## Mus musculus Nbn – Nibrin

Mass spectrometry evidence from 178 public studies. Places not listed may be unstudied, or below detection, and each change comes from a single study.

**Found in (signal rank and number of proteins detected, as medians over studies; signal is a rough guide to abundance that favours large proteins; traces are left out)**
- MIN6 cells [rank 910 of 8300 (1 study)]
- MH22a cells [rank 1500 of 6300 (1 study)]
- bone marrow inflammatory monocytes [rank 1900 of 6700 (1 study)]
- lymph node T cells [rank 1900 of 7000 (1 study)]
- round spermatids [rank 1800 of 6100 (2 studies, 460 to 3200)]
- Th17 cells [rank 1900 of 6000 (1 study)]
- E0771 cells [rank 2000 of 6000 (1 study)]
- B16-F10 cells [rank 2300 of 7400 (1 study)]
- Th2 cells [rank 2400 of 7200 (2 studies, 2300 to 2400)]
- spermatocytes [rank 2400 of 7000 (1 study)]
- fetal liver HSPCs [rank 1700 of 3300 (1 study)]
- C2C12 cells [rank 2500 of 6100 (2 studies, 2100 to 2800)]
- activated B cells [rank 2800 of 7800 (2 studies, 2800 to 2900)]
- mast cells [rank 2600 of 6600 (1 study)]
- mini-oocytes [rank 2600 of 6000 (1 study)]
- activated splenocytes [rank 2300 of 5000 (1 study)]
- cytotoxic T cells [rank 2700 of 6600 (5 studies, 2600 to 3900)]
- activated CD4+ T cells [rank 2300 of 4600 (2 studies, 1700 to 2800)]
- blood progenitor cells [rank 3000 of 8300 (1 study)]
- B cells [rank 2800 of 6800 (2 studies, 1500 to 4000)]
- Ba/F3 cells [rank 2500 of 5300 (2 studies, 2200 to 2800)]
- anterior presomitic mesoderm [rank 3100 of 7500 (1 study)]
- Hepa 1-6 cells [rank 3100 of 7800 (1 study)]
- pancreatic cancer organoids [rank 2500 of 5100 (1 study)]
- ML-1 cells [rank 3000 of 7000 (1 study)]
- kidney medullary cells [rank 2300 of 4200 (1 study)]
- somites [rank 3100 of 7500 (1 study)]
- naive CD4+ T cells [rank 2300 of 4200 (2 studies, 2200 to 2500)]
- hepatoma cells [rank 3400 of 8600 (1 study)]
- N9 microglia [rank 2900 of 6300 (1 study)]
- posterior presomitic mesoderm [rank 3100 of 7400 (1 study)]
- spermatogonia [rank 2800 of 5900 (2 studies, 2800 to 2900)]
- CD8+ T cells [rank 3100 of 6800 (9 studies, middle half 3100 to 3500)]
- retinal progenitor cells [rank 2600 of 4700 (1 study)]
- Pfa1 cells [rank 2400 of 4100 (1 study)]
- muscle stem cells [rank 3200 of 6900 (1 study)]
- testis [rank 3600 of 8400 (3 studies, 3500 to 5400)]
- MEF cells [rank 2800 of 5100 (1 study)]
- T cells [rank 3200 of 6800 (2 studies, 2800 to 3700)]
- NSC-34 cells [rank 3100 of 6300 (1 study)]
- CGR8 cells [rank 3100 of 6000 (1 study)]
- NIH-3T3 cells [rank 3300 of 6800 (3 studies, 2600 to 4700)]
- BV-2 cells [rank 3400 of 7100 (2 studies, 1600 to 5200)]
- CD4+ T cells [rank 3400 of 7100 (6 studies, 2100 to 3900)]
- IMG microglial cells [rank 3600 of 7700 (2 studies, 3300 to 3900)]
- bone marrow-derived macrophages [rank 3700 of 8000 (2 studies, 3100 to 4200)]
- embryo head [rank 3500 of 7400 (1 study)]
- thymus [rank 3700 of 8000 (1 study)]
- pluripotent stem cells [rank 3500 of 7000 (1 study)]
- embryo [rank 3100 of 5400 (2 studies, 2900 to 3300)]
- J774A.1 cells [rank 3200 of 5900 (1 study)]
- colon epithelial cells [rank 3600 of 7300 (2 studies, 3300 to 3900)]
- embryonic stem cells [rank 3200 of 5600 (15 studies, middle half 2700 to 3400)]
- embryonic fibroblasts [rank 3500 of 6600 (14 studies, middle half 2900 to 3900)]
- head [rank 3300 of 5800 (1 study)]
- pancreatic epithelial cells [rank 3200 of 5400 (1 study)]
- lung adenocarcinoma cells [rank 3300 of 5500 (1 study)]
- preCFU-E bone marrow progenitors [rank 2900 of 4400 (1 study)]
- mIMCD-3 cells [rank 3100 of 5100 (2 studies)]
- MutuDC cells [rank 3500 of 6400 (1 study)]
- naive CD8+ T cells [rank 2900 of 4300 (1 study)]
- AML cells [rank 3300 of 5600 (1 study)]
- cortical astrocytes [rank 3600 of 6500 (1 study)]
- B16 cells [rank 3300 of 5600 (1 study)]
- LM3 cells [rank 3400 of 5800 (1 study)]
- microglia [rank 3700 of 6700 (4 studies, 3200 to 4300)]
- glomeruli [rank 4500 of 9700 (1 study)]
- immortalized macrophages [rank 3200 of 4900 (1 study)]
- immortalized bone marrow-derived macrophages [rank 3500 of 5700 (2 studies, 3400 to 3700)]
- gastruloids [rank 3300 of 5000 (1 study)]
- femur [rank 3800 of 6200 (1 study)]
- RAW264.7 cells [rank 3800 of 6200 (1 study)]
- ovary [rank 4100 of 6900 (2 studies)]
- skin fibroblasts [rank 3700 of 5400 (1 study)]
- γδT17 cells [rank 4000 of 6100 (1 study)]
- colon epithelium (Mus musculus with Citrobacter rodentium) [rank 4100 of 6300 (1 study)]
- lung [rank 4900 of 9100 (2 studies, 4500 to 5300)]
- tenocytes [rank 4100 of 6200 (1 study)]
- spleen [rank 4700 of 8100 (7 studies, 2400 to 5500)]
- spinal cord stem cell cultures [rank 4600 of 7700 (1 study)]
- primary myoblasts [rank 4200 of 6000 (1 study)]
- pelvis [rank 4200 of 6100 (1 study)]
- podocytes [rank 4700 of 7400 (1 study)]
- cardiac outflow tract [rank 4400 of 6200 (1 study)]
- forearm bone [rank 4400 of 6400 (1 study)]
- dorsal root ganglion [rank 5200 of 8800 (2 studies, 4200 to 6300)]
- intestinal epithelial cells [rank 4800 of 7300 (1 study)]
- fibroblasts [rank 5300 of 7900 (1 study)]
- brain endothelial cells [rank 5100 of 7200 (1 study)]
- kidney [rank 5400 of 8200 (3 studies, 3900 to 6200)]
- spinal cord macrophages [rank 5400 of 8400 (1 study)]
- liver [rank 5300 of 7800 (6 studies, 3200 to 6100)]
- striatum [rank 5600 of 8800 (1 study)]
- colon [rank 5800 of 8800 (3 studies, 3500 to 6000)]
- kidney glomerulus [rank 5800 of 8800 (1 study)]
- brain [rank 6400 of 10000 (2 studies, 6200 to 6700)]

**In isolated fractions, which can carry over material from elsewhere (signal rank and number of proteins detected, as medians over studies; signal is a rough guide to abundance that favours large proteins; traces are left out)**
- C2C12 cells, nucleus [rank 510 of 5800 (1 study)]
- embryonic stem cells, nuclear extract [rank 980 of 3800 (1 study)]
- embryonic stem cells, chromatin [rank 940 of 3200 (3 studies, 850 to 2000)]
- embryonic stem cells, nucleus [rank 1500 of 6700 (1 study)]
- bone marrow, cytoplasm [rank 2300 of 8000 (1 study)]

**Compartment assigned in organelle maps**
- nucleus [liver]
- nuclear chromatin [E14TG2a cells]
- chromatin [E14TG2a cells]

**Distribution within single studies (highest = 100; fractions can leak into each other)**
- microglia 100, BV-2 cells 24, cultured microglia 5
- fractions of neural stem cells: nucleus 100, whole 25, cytosol 9

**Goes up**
- 8-cell embryo vs 4-cell embryo — mouse oocytes and preimplantation embryos — 2.6× (n=3)
- LPS + IL-4 stimulation vs naive — primary B cells from mouse lymph nodes, activated in culture — 2.1× (n=3)
- activated vs naive — primary B cells from mouse lymph nodes — 3.1× (n=3)
- anti-CD40 + IL-4 (40 h) vs naive — B cells purified from lymph nodes of adult C57BL/6 mice — 2.7× (n=3)
- anti-IgM (40 h) vs naive — B cells purified from lymph nodes of adult C57BL/6 mice — 2.1× (n=3)
- anti-IgM + anti-CD40 (40 h) vs naive — B cells purified from lymph nodes of adult C57BL/6 mice — 2.4× (n=3)
- anti-IgM + anti-CD40 + IL-4 (40 h) vs naive — B cells purified from lymph nodes of adult C57BL/6 mice — 2.9× (n=3)
- anti-IgM + IL-4 (40 h) vs naive — B cells purified from lymph nodes of adult C57BL/6 mice — 2.8× (n=3)
- CD3/CD28 stimulation for 48 h vs not stimulated, Foxk1 knockout — CD8+ T cells from wild-type mice — 1.7× (n=4)
- Lonp1 siRNA knockdown (48 h) vs non-targeting siRNA — immortalized mouse embryonic fibroblasts — quantified only in LONP1 KD (n=3)
- Clpp knockout plus Lonp1 knockdown vs control — immortalized mouse embryonic fibroblasts — quantified only in CLPP KO + LONP1 KD (n=3)
- Lonp1 siRNA knockdown vs non-targeting siRNA, both in Clpp knockout cells — immortalized mouse embryonic fibroblasts — quantified only in CLPP KO + LONP1 KD (n=3)
- Klhl13 and Dusp9 heterozygous deletion vs XX wild type — female 1.8 XX mouse embryonic stem cells — 1.5× (n=6)
- epiblast-like cells (48 h differentiation) vs naive embryonic stem cells, both wild type — epiblast-like cells differentiated for 48 h from mouse J1 embryonic stem cells vs naive mouse J1 embryonic stem cells cultured in 2i/LIF — 1.5× (n=3)
- 4F mini-oocytes (day 21) vs in vivo fully grown oocytes — oocyte-like cells (mini-oocytes) induced in culture from mouse embryonic stem cells vs fully grown oocytes collected from ovaries of mice — 3.9× (n=3)
- 8F mini-oocytes (day 21) vs in vivo fully grown oocytes — oocyte-like cells (mini-oocytes) induced in culture from mouse embryonic stem cells vs fully grown oocytes collected from ovaries of mice — 2× (n=3)

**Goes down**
- Compound 27 Elovl1 inhibitor (7 days) vs vehicle — membrane fraction of bone marrow cells from INR leukemic mice co-cultured with bone marrow endothelial cells — 1.7× (n=3)
- postnatal day 1 vs embryonic day 15.5, wild type — whole lenses of postnatal day 1 C57BL/6J mice vs whole lenses of embryonic day 15.5 C57BL/6J mice — 1.5× (n=3)
- Neisseria OMVs (50 µg/mL, 24 h) vs PBS — mouse macrophages in culture — 1.5× (n=3)
- postnatal day 5 vs day 2 — oocytes isolated from mouse ovaries — 1.5× (n=6)
- IFN-γ and LPS (24 h) vs untreated — mouse RAW264.7 macrophage cell line — 2.1× (n=3, technical repeats)
- cold (5 °C) vs thermoneutral (30 °C), 3 weeks — subcutaneous white adipose tissue of male C57BL/6J mice — 1.6× (n=5)

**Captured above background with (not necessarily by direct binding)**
- BirA*-Roquin-1 pull-down vs BirA* alone — streptavidin pull-downs of BirA*-fusion proximity labeling in mouse embryonic fibroblasts (MEFs) — 16× (n=4)
- full-length ZFP57-TurboID pull-down vs TurboID alone — streptavidin pull-downs of biotinylated proteins from nuclei of mouse embryonic stem cells — 2.6× (n=4)

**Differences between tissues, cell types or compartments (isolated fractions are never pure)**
- dorsal spinal cord vs dorsal root ganglia — Mus musculus — quantified only in DRG (n=6)
- nucleus vs whole cell input — mouse neural stem cells — 4× higher (n=4)
- nucleus vs cytosol — mouse neural stem cells — 11× higher (n=4)

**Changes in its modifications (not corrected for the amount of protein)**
- S343 phosphorylation (Q9R207): etoposide (0.5 µM, 4 h) vs untreated — mouse embryonic stem cells grown in SILAC medium — 3.3× higher (n=2)
- S398 phosphorylation (Q9R207): BCNU and auranofin (2 h) vs untreated, both without insulin — 3T3-L1 adipocytes differentiated in culture from fibroblasts — 3.5× higher (n=4)
- S398 phosphorylation (Q9R207): BCNU and auranofin (2 h) vs untreated, both stimulated with insulin — 3T3-L1 adipocytes differentiated in culture from fibroblasts — 1.9× higher (n=4)
- S398 phosphorylation (UID39517): 1 Gy X-rays vs unirradiated, 0.5 h after irradiation — mouse IB10 embryonic stem cells — 2.4× higher (n=6)
- S398 phosphorylation (Q9R207): 15 Gy irradiation vs no irradiation, PARPi-naive tumours — BRCA1-deficient KB1P mammary tumours of mice — 5.6× higher (n=12)
- S398 phosphorylation (Q9R207): BVD-523 vs no inhibitor, wild-type Erk1, day 3 — mouse NIH3T3 cell clones stably expressing human Erk1 — 3.2× higher (n=3)
- S433 phosphorylation (Q9R207): JAK2 V617F vs wild-type JAK2, both untreated — mouse Ba/F3 pro-B cells expressing JAK2 — 2.7× lower (n=4)
- S433 phosphorylation (Q9R207): ruxolitinib and EPO vs EPO alone, wild-type JAK2 — mouse Ba/F3 pro-B cells expressing JAK2 — 3.1× lower (n=4)
- S433 phosphorylation (Q9R207): Ybx1 shRNA knockdown vs non-targeting shRNA — mouse Ba/F3 pro-B cells expressing JAK2 V617F — 1.6× lower (n=4)
- S433 phosphorylation (Q9R207): full-length Fgfr2 overexpression vs GFP — mouse NMuMG mammary epithelial cells stably expressing the indicated construct — 1.5× lower (n=4)
- S433 phosphorylation (Q9R207): Fgfr2 lacking exon 18 overexpression vs GFP — mouse NMuMG mammary epithelial cells stably expressing the indicated construct — 1.8× lower (n=4)
- S486 phosphorylation (Q9R207): etoposide (0.5 µM, 4 h) vs untreated — mouse embryonic stem cells grown in SILAC medium — 16× higher (n=2)
- S508 phosphorylation (Q9R207): EPO vs untreated, wild-type JAK2 — mouse Ba/F3 pro-B cells expressing JAK2 — 2.9× lower (n=4)
- S58 phosphorylation (Q9R207): BCNU and auranofin (2 h) vs untreated, both without insulin — 3T3-L1 adipocytes differentiated in culture from fibroblasts — 2.6× higher (n=4)
- S58 phosphorylation (Q9R207): BCNU and auranofin (2 h) vs untreated, both stimulated with insulin — 3T3-L1 adipocytes differentiated in culture from fibroblasts — 2.8× higher (n=4)
- S58 phosphorylation (Q9R207): cisplatin (5 µM, 4 h) vs untreated — mouse embryonic stem cells grown in SILAC medium — 3.5× higher (n=6)
- S605 phosphorylation (Q9R207): 32 °C vs 37 °C, both in 350 mOsm/l medium — quiescent primary lung fibroblasts from mice, grown to confluence in culture — 1.5× lower (n=2)
- S638 phosphorylation (Q9R207): JAK2 V617F vs wild-type JAK2, both untreated — mouse Ba/F3 pro-B cells expressing JAK2 — quantified only in V617F untreated (n=4)
- S638 phosphorylation (Q9R207): 15 Gy irradiation vs no irradiation, PARPi-naive tumours — BRCA1-deficient KB1P mammary tumours of mice — quantified only in naive, IR (n=12)
- S644 phosphorylation (Q9R207): JAK2 V617F vs wild-type JAK2, both untreated — mouse Ba/F3 pro-B cells expressing JAK2 — quantified only in V617F untreated (n=4)
- S645 phosphorylation (Q9R207): JAK2 V617F vs wild-type JAK2, both untreated — mouse Ba/F3 pro-B cells expressing JAK2 — quantified only in V617F untreated (n=4)
- T512 phosphorylation (Q9R207): quizartinib (24 h) vs untreated — mouse Ba/F3 cells expressing FLT3-ITD with the insertion in the juxtamembrane domain — 2.9× higher (n=4)